Secreted proteins in medium from mouse E14.5 tooth germ mesenchyme in 3D culture

The mesenchyme of the mouse tooth germ at embryonic day 14.5 can induce tooth development, an ability lost on expansion in culture. Mesenchyme was separated from the epithelium, dissociated into single cells and cultured for about a day in U-bottom 3D wells. The conditioned medium was cleared by centrifugation and filtration to give the secretome, which includes soluble proteins as well as vesicle-associated material.

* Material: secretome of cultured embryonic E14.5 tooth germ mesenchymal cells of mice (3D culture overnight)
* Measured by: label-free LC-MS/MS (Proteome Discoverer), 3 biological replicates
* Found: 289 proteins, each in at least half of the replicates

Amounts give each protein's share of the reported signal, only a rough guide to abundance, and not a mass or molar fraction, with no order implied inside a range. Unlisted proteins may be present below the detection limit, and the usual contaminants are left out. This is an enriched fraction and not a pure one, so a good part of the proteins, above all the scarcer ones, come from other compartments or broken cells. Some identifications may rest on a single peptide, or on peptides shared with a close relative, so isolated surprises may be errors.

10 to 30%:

| gene | accession | name | usual location |
| --- | --- | --- | --- |
| Actb | P60710 | Actin, cytoplasmic 1 | cytoplasm and cytoskeleton |
| H2ac25 | Q8BFU2 | Histone H2A type 3 | nucleus and chromosome |
| H4c1 | P62806 | Histone H4 | nucleus and chromosome |

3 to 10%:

| gene | accession | name | usual location |
| --- | --- | --- | --- |
| Eef1a1 | P10126 | Elongation factor 1-alpha 1 | cytoplasm and nucleus |
| H3-3a | P84244 | Histone H3.3 | nucleus and chromosome |

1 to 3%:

| gene | accession | name | usual location |
| --- | --- | --- | --- |
| Anxa2 | P07356 | Annexin A2 | secreted and extracellular space |
| Atp5f1a | Q03265 | ATP synthase F(1) complex subunit alpha, mitochondrial | mitochondrion and cell membrane |
| C3 | P01027 | Complement C3 | secreted and cell surface |
| Hsp90ab1 | P11499 | Heat shock protein HSP 90-beta | cytoplasm and melanosome |
| Hspa8 | P63017 | Heat shock cognate 71 kDa protein | cytoplasm and melanosome |
| Serpinf1 | P97298 | Pigment epithelium-derived factor | secreted and melanosome |
| Tuba1a | P68369 | Tubulin alpha-1A chain | cytoplasm and cytoskeleton |
| Tubb5 | P99024 | Tubulin beta-5 chain | cytoplasm and cytoskeleton |

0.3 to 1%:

| symbol | accession | description | usual location |
| --- | --- | --- | --- |
| Actbl2 | Q8BFZ3 | Beta-actin-like protein 2 | cytoplasm and cytoskeleton |
| Anxa5 | P48036 | Annexin A5 |  |
| Anxa6 | P14824 | Annexin A6 | cytoplasm and melanosome |
| Atp5f1b | P56480 | ATP synthase F(1) complex catalytic subunit beta, mitochondrial | mitochondrion |
| Cfl1 | P18760 | Cofilin-1 | nucleus and cytoplasm |
| Col1a1 | P11087 | Collagen alpha-1(I) chain | secreted and extracellular space |
| Col6a1 | Q04857 | Collagen alpha-1(VI) chain | secreted and extracellular space |
| Eif4a1 | P60843 | Eukaryotic initiation factor 4A-I | cytoplasm and perinuclear region |
| Erlin2 | Q8BFZ9 | Erlin-2 | endoplasmic reticulum |
| Fn1 | P11276 | Fibronectin | secreted and extracellular space |
| Gapdh | P16858 | Glyceraldehyde-3-phosphate dehydrogenase | cytoplasm and cytosol |
| Gsn | P13020 | Gelsolin | cytoplasm and cytoskeleton |
| H1-4 | P43274 | Histone H1.4 | nucleus and chromosome |
| H2bc3 | Q64475 | Histone H2B type 1-B | nucleus and chromosome |
| Hsp90b1 | P08113 | Endoplasmin | endoplasmic reticulum and sarcoplasmic reticulum lumen |
| Hspa5 | P20029 | Endoplasmic reticulum chaperone BiP | endoplasmic reticulum and melanosome |
| Jup | Q02257 | Junction plakoglobin | cell junction and adherens junction |
| Ldha | P06151 | L-lactate dehydrogenase A chain | cytoplasm |
| Pdia3 | P27773 | Protein disulfide-isomerase A3 | endoplasmic reticulum and melanosome |
| Pkm | P52480 | Pyruvate kinase PKM | cytoplasm and nucleus |
| Serpinh1 | P19324 | Serpin H1 | endoplasmic reticulum |
| Thbs1 | P35441 | Thrombospondin-1 | secreted and cell surface |
| Tuba4a | P68368 | Tubulin alpha-4A chain | cytoplasm and cytoskeleton |
| Ywhaz | P63101 | 14-3-3 protein zeta/delta | cytoplasm and melanosome |

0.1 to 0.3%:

| gene | accession | protein | usual location |
| --- | --- | --- | --- |
| Actn4 | P57780 | Alpha-actinin-4 | nucleus and cytoplasm |
| Ahcy | P50247 | Adenosylhomocysteinase | cytoplasm and melanosome |
| Asns | Q61024 | Asparagine synthetase [glutamine-hydrolyzing] |  |
| C4b | P01029 | Complement C4-B | secreted and cell surface |
| Cct6a | P80317 | T-complex protein 1 subunit zeta | cytoplasm |
| Ces1c | P23953 | Carboxylesterase 1C | endoplasmic reticulum |
| Col12a1 | Q60847 | Collagen alpha-1(XII) chain | secreted and extracellular space |
| Col1a2 | Q01149 | Collagen alpha-2(I) chain | secreted and extracellular space |
| Comp | Q9R0G6 | Cartilage oligomeric matrix protein | secreted and extracellular space |
| Ddx5 | Q61656 | Probable ATP-dependent RNA helicase DDX5 | nucleus and nucleolus |
| Dsg4 | Q7TMD7 | Desmoglein-4 | cell membrane and cell junction |
| Dsp | E9Q557 | Desmoplakin | cell junction and desmosome |
| Eef1g | Q9D8N0 | Elongation factor 1-gamma |  |
| Eef2 | P58252 | Elongation factor 2 | cytoplasm and nucleus |
| Eno1 | P17182 | Alpha-enolase | cytoplasm and cell membrane |
| Fbln1 | Q08879 | Fibulin-1 | secreted and extracellular space |
| Hgfac | Q9R098 | Hepatocyte growth factor activator serine protease | secreted |
| Hmgb1 | P63158 | High mobility group protein B1 | nucleus and cytoplasm |
| Hnrnpk | P61979 | Heterogeneous nuclear ribonucleoprotein K | cytoplasm and nucleus |
| Hsp90aa1 | P07901 | Heat shock protein HSP 90-alpha | nucleus and cytoplasm |
| Hspa9 | P38647 | Stress-70 protein, mitochondrial | mitochondrion and nucleus |
| Hspd1 | P63038 | 60 kDa heat shock protein, mitochondrial | mitochondrion |
| Kpnb1 | P70168 | Importin subunit beta-1 | cytoplasm and nucleus |
| Lmna | P48678 | Prelamin-A/C | nucleus and nucleoplasm |
| Mug1 | P28665 | Murinoglobulin-1 | secreted |
| Ncl | P09405 | Nucleolin | nucleus and nucleolus |
| Pabpc1 | P29341 | Polyadenylate-binding protein 1 | cytoplasm and stress granule |
| Pdia6 | Q922R8 | Protein disulfide-isomerase A6 | endoplasmic reticulum and cell membrane |
| Pfn1 | P62962 | Profilin-1 | cytoplasm and cytoskeleton |
| Phb1 | P67778 | Prohibitin 1 | mitochondrion and nucleus |
| Phb2 | O35129 | Prohibitin-2 | mitochondrion and cytoplasm |
| Phgdh | Q61753 | D-3-phosphoglycerate dehydrogenase |  |
| Pkp1 | P97350 | Plakophilin-1 | nucleus and cytoplasm |
| Ppia | P17742 | Peptidyl-prolyl cis-trans isomerase A | cytoplasm and secreted |
| Prdx1 | P35700 | Peroxiredoxin-1 | cytoplasm |
| Prdx2 | Q61171 | Peroxiredoxin-2 | cytoplasm |
| Psma3 | O70435 | Proteasome subunit alpha type-3 | cytoplasm and nucleus |
| Psmb6 | Q60692 | Proteasome subunit beta type-6 | cytoplasm and nucleus |
| Rdx | P26043 | Radixin | cell membrane and cytoplasm |
| Rpl10a | P53026 | Large ribosomal subunit protein uL1 | cytoplasm |
| Rpl18 | P35980 | Large ribosomal subunit protein eL18 | cytoplasm and cytosol |
| Rpn1 | Q91YQ5 | Dolichyl-diphosphooligosaccharide--protein glycosyltransferase subunit 1 | endoplasmic reticulum |
| Rps18 | P62270 | Small ribosomal subunit protein uS13 | cytoplasm |
| Rps3 | P62908 | Small ribosomal subunit protein uS3 | cytoplasm and nucleus |
| Rpsa | P14206 | Small ribosomal subunit protein uS2 | cell membrane and cytoplasm |
| Selenbp2 | Q63836 | Selenium-binding protein 2 | nucleus and cytoplasm |
| Set | Q9EQU5 | Protein SET | cytoplasm and cytosol |
| Slc25a3 | Q8VEM8 | Solute carrier family 25 member 3 | mitochondrion |
| Slc25a5 | P51881 | ADP/ATP translocase 2 | mitochondrion and membrane |
| Srsf1 | Q6PDM2 | Serine/arginine-rich splicing factor 1 | cytoplasm and nucleus |
| Tnc | Q80YX1 | Tenascin | secreted and extracellular space |
| Txndc5 | Q91W90 | Thioredoxin domain-containing protein 5 | endoplasmic reticulum |
| Uba52 | P62984 | Ubiquitin-ribosomal protein eL40 fusion protein | cytoplasm and nucleus |
| Vcp | Q01853 | Transitional endoplasmic reticulum ATPase | cytoplasm and cytosol |
| Vdac1 | Q60932 | Non-selective voltage-gated ion channel VDAC1 | mitochondrion and cell membrane |
| Vim | P20152 | Vimentin | cytoplasm and cytoskeleton |
| Vnn1 | Q9Z0K8 | Pantetheinase | cell membrane |
| Ywhab | Q9CQV8 | 14-3-3 protein beta/alpha | cytoplasm and melanosome |
| Ywhaq | P68254 | 14-3-3 protein theta | cytoplasm |

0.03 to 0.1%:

| symbol | accession | description | usual location |
| --- | --- | --- | --- |
| Aldh2 | P47738 | Aldehyde dehydrogenase, mitochondrial | mitochondrion |
| Aldoa | P05064 | Fructose-bisphosphate aldolase A | cytoplasm and myofibril |
| Alpl | P09242 | Alkaline phosphatase, tissue-nonspecific isozyme | cell membrane and extracellular vesicle membrane |
| Arhgdia | Q99PT1 | Rho GDP-dissociation inhibitor 1 | cytoplasm |
| Atp5po | Q9DB20 | ATP synthase peripheral stalk subunit OSCP, mitochondrial | mitochondrion |
| Calr | P14211 | Calreticulin | endoplasmic reticulum and cytoplasm |
| Canx | P35564 | Calnexin | endoplasmic reticulum and mitochondrion |
| Cct2 | P80314 | T-complex protein 1 subunit beta | cytoplasm |
| Cct3 | P80318 | T-complex protein 1 subunit gamma | cytoplasm |
| Cct8 | P42932 | T-complex protein 1 subunit theta | cytoplasm and cytoskeleton |
| Cfb | P04186 | Complement factor B | secreted and cell surface |
| Ckap4 | Q8BMK4 | Cytoskeleton-associated protein 4 | endoplasmic reticulum and cell membrane |
| Cltc | Q68FD5 | Clathrin heavy chain 1 | cytoplasmic vesicle membrane and membrane |
| Clu | Q06890 | Clusterin | secreted and nucleus |
| Col3a1 | P08121 | Collagen alpha-1(III) chain | secreted and extracellular space |
| Col6a2 | Q02788 | Collagen alpha-2(VI) chain | secreted and extracellular space |
| Dad1 | P61804 | Dolichyl-diphosphooligosaccharide--protein glycosyltransferase subunit DAD1 | endoplasmic reticulum |
| Ddx39b | Q9Z1N5 | Spliceosome RNA helicase Ddx39b | nucleus and cytoplasm |
| Elavl1 | P70372 | ELAV-like protein 1 | cytoplasm and nucleus |
| Etfb | Q9DCW4 | Electron transfer flavoprotein subunit beta | mitochondrion |
| Flna | Q8BTM8 | Filamin-A | cytoplasm and cell cortex |
| Fscn1 | Q61553 | Fascin | cytoplasm and cytosol |
| Gdi2 | Q61598 | Rab GDP dissociation inhibitor beta | cytoplasm and membrane |
| Gnai2 | P08752 | Guanine nucleotide-binding protein G(i) subunit alpha-2 | cytoplasm and cytoskeleton |
| Gnb4 | P29387 | Guanine nucleotide-binding protein subunit beta-4 |  |
| Got2 | P05202 | Aspartate aminotransferase, mitochondrial | mitochondrion and cell membrane |
| Hnrnpa1 | P49312 | Heterogeneous nuclear ribonucleoprotein A1 | nucleus and cytoplasm |
| Hnrnpa2b1 | O88569 | Heterogeneous nuclear ribonucleoproteins A2/B1 | nucleus and nucleoplasm |
| Hnrnpa3 | Q8BG05 | Heterogeneous nuclear ribonucleoprotein A3 | nucleus |
| Hnrnpab | Q99020 | Heterogeneous nuclear ribonucleoprotein A/B | nucleus and cytoplasm |
| Hnrnpd | Q60668 | Heterogeneous nuclear ribonucleoprotein D0 | nucleus and cytoplasm |
| Hnrnph1 | O35737 | Heterogeneous nuclear ribonucleoprotein H | nucleus and nucleoplasm |
| Hsd17b4 | P51660 | Peroxisomal multifunctional enzyme type 2 | peroxisome |
| Hspa4 | Q61316 | Heat shock 70 kDa protein 4 | cytoplasm |
| Igf2 | P09535 | Insulin-like growth factor 2 | secreted |
| Igf2r | Q07113 | Cation-independent mannose-6-phosphate receptor | Golgi and endosome membrane |
| Igfbp2 | P47877 | Insulin-like growth factor-binding protein 2 | secreted |
| Ilf2 | Q9CXY6 | Interleukin enhancer-binding factor 2 | nucleus and nucleolus |
| Krt18 | P05784 | Keratin, type I cytoskeletal 18 | nucleus and cytoplasm |
| Lum | P51885 | Lumican | secreted and extracellular space |
| Marcks | P26645 | Myristoylated alanine-rich C-kinase substrate | cell membrane and cytoplasm |
| Mdh1 | P14152 | Malate dehydrogenase, cytoplasmic | cytoplasm and cytosol |
| Mdh2 | P08249 | Malate dehydrogenase, mitochondrial | mitochondrion |
| Mlec | Q6ZQI3 | Malectin | endoplasmic reticulum |
| Mup17 | B5X0G2 | Major urinary protein 17 | secreted |
| Nme2 | Q01768 | Nucleoside diphosphate kinase B | cytoplasm and cell projection |
| Npm1 | Q61937 | Nucleophosmin | nucleus and nucleolus |
| P4hb | P09103 | Protein disulfide-isomerase | endoplasmic reticulum and melanosome |
| Pcbp1 | P60335 | Poly(rC)-binding protein 1 | nucleus and cytoplasm |
| Pcbp2 | Q61990 | Poly(rC)-binding protein 2 | nucleus and cytoplasm |
| Pdia4 | P08003 | Protein disulfide-isomerase A4 | endoplasmic reticulum and melanosome |
| Pgam1 | Q9DBJ1 | Phosphoglycerate mutase 1 |  |
| Postn | Q62009 | Periostin | Golgi and secreted |
| Pros1 | Q08761 | Vitamin K-dependent protein S | secreted |
| Psma1 | Q9R1P4 | Proteasome subunit alpha type-1 | cytoplasm and nucleus |
| Psma6 | Q9QUM9 | Proteasome subunit alpha type-6 | cytoplasm and nucleus |
| Psmb2 | Q9R1P3 | Proteasome subunit beta type-2 | cytoplasm and nucleus |
| Psmb4 | P99026 | Proteasome subunit beta type-4 | cytoplasm and nucleus |
| Psmb5 | O55234 | Proteasome subunit beta type-5 | cytoplasm and nucleus |
| Ptbp1 | P17225 | Polypyrimidine tract-binding protein 1 | nucleus |
| Rab10 | P61027 | Ras-related protein Rab-10 | cytoplasmic vesicle membrane and Golgi |
| Rac3 | P60764 | Ras-related C3 botulinum toxin substrate 3 | cytoplasm and endomembrane system |
| Rack1 | P68040 | Small ribosomal subunit protein RACK1 | cell membrane and cytoplasm |
| Rgn | Q64374 | Regucalcin | cytoplasm |
| Rpl12 | P35979 | Large ribosomal subunit protein uL11 | cytoplasm |
| Rpl13 | P47963 | Large ribosomal subunit protein eL13 | cytoplasm |
| Rpl13a | P19253 | Large ribosomal subunit protein uL13 | cytoplasm |
| Rpl22 | P67984 | Large ribosomal subunit protein eL22 | cytoplasm |
| Rpl30 | P62889 | Large ribosomal subunit protein eL30 | cytoplasm |
| Rpl31 | P62900 | Large ribosomal subunit protein eL31 | cytoplasm |
| Rpl5 | P47962 | Large ribosomal subunit protein uL18 | cytoplasm and nucleus |
| Rpl6 | P47911 | Large ribosomal subunit protein eL6 | cytoplasm and cytosol |
| Rpl7 | P14148 | Large ribosomal subunit protein uL30 | cytoplasm |
| Rpl7a | P12970 | Large ribosomal subunit protein eL8 | cytoplasm |
| Rplp0 | P14869 | Large ribosomal subunit protein uL10 | nucleus and cytoplasm |
| Rpn2 | Q9DBG6 | Dolichyl-diphosphooligosaccharide--protein glycosyltransferase subunit 2 | endoplasmic reticulum |
| Rps10 | P63325 | Small ribosomal subunit protein eS10 | cytoplasm and nucleus |
| Rps14 | P62264 | Small ribosomal subunit protein uS11 | cytoplasm and nucleus |
| Rps4x | P62702 | Small ribosomal subunit protein eS4 | cytoplasm and nucleus |
| Rps5 | P97461 | Small ribosomal subunit protein uS7 | cytoplasm and nucleus |
| Rps8 | P62242 | Small ribosomal subunit protein eS8 | cytoplasm and membrane |
| Rps9 | Q6ZWN5 | Small ribosomal subunit protein uS4 | cytoplasm and nucleus |
| Sec11a | Q9R0P6 | Signal peptidase complex catalytic subunit SEC11A | endoplasmic reticulum |
| Sfn | O70456 | 14-3-3 protein sigma | cytoplasm and nucleus |
| Sfpq | Q8VIJ6 | Splicing factor, proline- and glutamine-rich | nucleus and cytoplasm |
| Snrpd3 | P62320 | Small nuclear ribonucleoprotein Sm D3 | cytoplasm and cytosol |
| Spp1 | P10923 | Osteopontin | secreted |
| Srsf2 | Q62093 | Serine/arginine-rich splicing factor 2 | nucleus and nucleoplasm |
| Srsf3 | P84104 | Serine/arginine-rich splicing factor 3 | nucleus and cytoplasm |
| Srsf7 | Q8BL97 | Serine/arginine-rich splicing factor 7 | nucleus and cytoplasm |
| Syncrip | Q7TMK9 | Heterogeneous nuclear ribonucleoprotein Q | nucleus and nucleoplasm |
| Tcp1 | P11983 | T-complex protein 1 subunit alpha | cytoplasm and cytosol |
| Tpi1 | P17751 | Triosephosphate isomerase | cytoplasm |
| Tubb2a | Q7TMM9 | Tubulin beta-2A chain | cytoplasm and cytoskeleton |
| Uba1 | Q02053 | Ubiquitin-like modifier-activating enzyme 1 | cytoplasm and mitochondrion |
| Uqcrc1 | Q9CZ13 | Cytochrome b-c1 complex subunit 1, mitochondrial | mitochondrion |
| Uqcrc2 | Q9DB77 | Cytochrome b-c1 complex subunit 2, mitochondrial | mitochondrion |
| Ywhae | P62259 | 14-3-3 protein epsilon | nucleus and cytoplasm |
| Ywhag | P61982 | 14-3-3 protein gamma | cytoplasm and cytosol |

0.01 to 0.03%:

| symbol | protein id | description | usual location |
| --- | --- | --- | --- |
| Acaa1b | Q8VCH0 | 3-ketoacyl-CoA thiolase B, peroxisomal | peroxisome |
| Actg1 | P63260 | Actin, cytoplasmic 2 | cytoplasm and cytoskeleton |
| Amy1 | P00687 | Alpha-amylase 1 | secreted |
| Arf3 | P61205 | ADP-ribosylation factor 3 | Golgi and cytoplasm |
| Bhmt | O35490 | Betaine--homocysteine S-methyltransferase 1 | cytoplasm and cytosol |
| Bzw2 | Q91VK1 | eIF5-mimic protein 1 | cytoplasm |
| C1qtnf3 | Q9ES30 | Complement C1q tumor necrosis factor-related protein 3 | secreted |
| Cct4 | P80315 | T-complex protein 1 subunit delta | cytoplasm and melanosome |
| Cp | Q61147 | Ceruloplasmin | secreted |
| Cs | Q9CZU6 | Citrate synthase, mitochondrial | mitochondrion |
| Ddx3y | Q62095 | ATP-dependent RNA helicase DDX3Y | cytoplasm and nucleus |
| Dhx9 | O70133 | ATP-dependent RNA helicase A | nucleus and nucleoplasm |
| Dpysl2 | O08553 | Dihydropyrimidinase-related protein 2 | cytoplasm and cytosol |
| Eef1d | P57776 | Elongation factor 1-delta | nucleus |
| Ftl1 | P29391 | Ferritin light chain 1 | cytoplasm and cytoplasmic vesicle |
| Gnb1 | P62874 | Guanine nucleotide-binding protein G(I)/G(S)/G(T) subunit beta-1 |  |
| H2az2 | Q3THW5 | Histone H2A.V | nucleus and chromosome |
| Hadha | Q8BMS1 | Trifunctional enzyme subunit alpha, mitochondrial | mitochondrion |
| Hnrnpc | Q9Z204 | Heterogeneous nuclear ribonucleoproteins C1/C2 | nucleus |
| Hnrnpm | Q9D0E1 | Heterogeneous nuclear ribonucleoprotein M | nucleus |
| Hnrnpu | Q8VEK3 | Heterogeneous nuclear ribonucleoprotein U | nucleus and chromosome |
| Hrg | Q9ESB3 | Histidine-rich glycoprotein | secreted |
| Hsd17b10 | O08756 | 3-hydroxyacyl-CoA dehydrogenase type-2 | mitochondrion |
| Hspa1a | Q61696 | Heat shock 70 kDa protein 1A | cytoplasm and nucleus |
| Khsrp | Q3U0V1 | Far upstream element-binding protein 2 | nucleus and cytoplasm |
| Mmp2 | P33434 | 72 kDa type IV collagenase | secreted and extracellular space |
| Myh10 | Q61879 | Myosin-10 | cell projection and lamellipodium |
| Myh9 | Q8VDD5 | Myosin-9 | cytoplasm and cytoskeleton |
| Ndufs1 | Q91VD9 | NADH-ubiquinone oxidoreductase 75 kDa subunit, mitochondrial | mitochondrion |
| Ndufs3 | Q9DCT2 | NADH dehydrogenase [ubiquinone] iron-sulfur protein 3, mitochondrial | mitochondrion |
| Nedd4 | P46935 | E3 ubiquitin-protein ligase NEDD4 | cytoplasm and nucleus |
| Nid1 | P10493 | Nidogen-1 | secreted and extracellular space |
| Oat | P29758 | Ornithine aminotransferase, mitochondrial | mitochondrion |
| Pafah1b3 | Q61205 | Platelet-activating factor acetylhydrolase IB subunit alpha1 | cytoplasm |
| Pcolce | Q61398 | Procollagen C-endopeptidase enhancer 1 | secreted |
| Pebp1 | P70296 | Phosphatidylethanolamine-binding protein 1 | cytoplasm |
| Pex5 | O09012 | Peroxisomal targeting signal 1 receptor | cytoplasm and cytosol |
| Ppp1cb | P62141 | Serine/threonine-protein phosphatase PP1-beta catalytic subunit | cytoplasm and nucleus |
| Ppp2cb | P62715 | Serine/threonine-protein phosphatase 2A catalytic subunit beta isoform | cytoplasm and nucleus |
| Psma4 | Q9R1P0 | Proteasome subunit alpha type-4 | cytoplasm and nucleus |
| Psma5 | Q9Z2U1 | Proteasome subunit alpha type-5 | cytoplasm and nucleus |
| Psma8 | Q9CWH6 | Proteasome subunit alpha type-8 | nucleus |
| Psmb3 | Q9R1P1 | Proteasome subunit beta type-3 | cytoplasm and nucleus |
| Psmb7 | P70195 | Proteasome subunit beta type-7 | cytoplasm and nucleus |
| Psmc2 | P46471 | 26S proteasome regulatory subunit 7 | cytoplasm |
| Ran | P62827 | GTP-binding nuclear protein Ran | nucleus and cytoplasm |
| Rangap1 | P46061 | Ran GTPase-activating protein 1 | cytoplasm and nucleus |
| Rbbp4 | Q60972 | Histone-binding protein RBBP4 | nucleus and chromosome |
| Rpl11 | Q9CXW4 | Large ribosomal subunit protein uL5 | nucleus and nucleolus |
| Rpl14 | Q9CR57 | Large ribosomal subunit protein eL14 | cytoplasm |
| Rps28 | P62858 | Small ribosomal subunit protein eS28 | cytoplasm and cytosol |
| Sf3b3 | Q921M3 | Splicing factor 3B subunit 3 | nucleus |
| Slc25a4 | P48962 | ADP/ATP translocase 1 | mitochondrion and membrane |
| Smarcc1 | P97496 | SWI/SNF complex subunit SMARCC1 | nucleus and cytoplasm |
| Sparc | P07214 | SPARC | secreted and extracellular space |
| St13 | Q99L47 | Hsc70-interacting protein | cytoplasm |
| Syne3 | Q4FZC9 | Nesprin-3 | nucleus and rough endoplasmic reticulum |
| Tmed9 | Q99KF1 | Transmembrane emp24 domain-containing protein 9 | endoplasmic reticulum and Golgi |
| Tufm | Q8BFR5 | Elongation factor Tu, mitochondrial | mitochondrion |
| Ube2n | P61089 | Ubiquitin-conjugating enzyme E2 N | nucleus and cytoplasm |

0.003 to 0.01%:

| symbol | accession | protein name | usual location |
| --- | --- | --- | --- |
| Alad | P10518 | Delta-aminolevulinic acid dehydratase | cytoplasm and cytosol |
| Aldob | Q91Y97 | Fructose-bisphosphate aldolase B | cytoplasm and cytosol |
| Anxa3 | O35639 | Annexin A3 |  |
| Cand1 | Q6ZQ38 | Cullin-associated NEDD8-dissociated protein 1 | cytoplasm and nucleus |
| Cpne3 | Q8BT60 | Copine-3 | nucleus and cytoplasm |
| Dnpep | Q9Z2W0 | Aspartyl aminopeptidase | cytoplasm |
| Eef1b | O70251 | Elongation factor 1-beta |  |
| Hnrnpa0 | Q9CX86 | Heterogeneous nuclear ribonucleoprotein A0 | nucleus |
| Hnrnpf | Q9Z2X1 | Heterogeneous nuclear ribonucleoprotein F | nucleus and nucleoplasm |
| Kctd12 | Q6WVG3 | BTB/POZ domain-containing protein KCTD12 | presynaptic cell membrane and postsynaptic cell membrane |
| Lamc1 | P02468 | Laminin subunit gamma-1 | secreted and extracellular space |
| Matn4 | O89029 | Matrilin-4 | secreted |
| Mcm3 | P25206 | DNA replication licensing factor MCM3 | nucleus and chromosome |
| Nap1l1 | P28656 | Nucleosome assembly protein 1-like 1 | nucleus and cytoplasm |
| Npepps | Q11011 | Puromycin-sensitive aminopeptidase | cytoplasm and cytosol |
| Ostc | Q78XF5 | Oligosaccharyltransferase complex subunit OSTC | endoplasmic reticulum and membrane |
| Pafah1b2 | Q61206 | Platelet-activating factor acetylhydrolase IB subunit alpha2 | cytoplasm |
| Pcna | P17918 | Proliferating cell nuclear antigen | nucleus |
| Pepd | Q11136 | Xaa-Pro dipeptidase |  |
| Ppp2r1a | Q76MZ3 | Serine/threonine-protein phosphatase 2A 65 kDa regulatory subunit A alpha isoform | cytoplasm and nucleus |
| Psma2 | P49722 | Proteasome subunit alpha type-2 | cytoplasm and nucleus |
| Psmc3 | O88685 | 26S proteasome regulatory subunit 6A | cytoplasm and nucleus |
| Psmc6 | P62334 | 26S proteasome regulatory subunit 10B | cytoplasm and nucleus |
| Psmd11 | Q8BG32 | 26S proteasome non-ATPase regulatory subunit 11 |  |
| Pxdn | Q3UQ28 | Peroxidasin homolog | secreted and extracellular space |
| Rps16 | P14131 | Small ribosomal subunit protein uS9 | cytoplasm and nucleus |
| Slc4a1 | P04919 | Band 3 anion transport protein | cell membrane and basolateral cell membrane |
| Sptbn1 | Q62261 | Spectrin beta chain, non-erythrocytic 1 | cytoplasm and cytoskeleton |
| Ssr4 | Q62186 | Translocon-associated protein subunit delta | endoplasmic reticulum |
| Surf4 | Q64310 | Surfeit locus protein 4 | endoplasmic reticulum and Golgi |
| Tg | O08710 | Thyroglobulin | secreted |
| Thbs4 | Q9Z1T2 | Thrombospondin-4 | endoplasmic reticulum and sarcoplasmic reticulum |
| Tubal3 | Q3UX10 | Tubulin alpha chain-like 3 | cytoplasm and cytoskeleton |
| Vcl | Q64727 | Vinculin | cell membrane and cell junction |

Many of the top proteins are intracellular, such as actin, tubulins, HSP90, Hsc70, glycolytic enzymes and mitochondrial ATP synthase subunits, so the secretome likely includes material released from damaged or dying cells during dissociation and overnight culture. Secreted matrix and matrix-associated proteins are also prominent, including collagens I and VI, pigment epithelium-derived factor, thrombospondin-1, tenascin, fibronectin and the collagen chaperone serpin H1. The cells were cultured in serum-containing medium, so some plasma-type proteins such as complement C3 may partly come from the medium.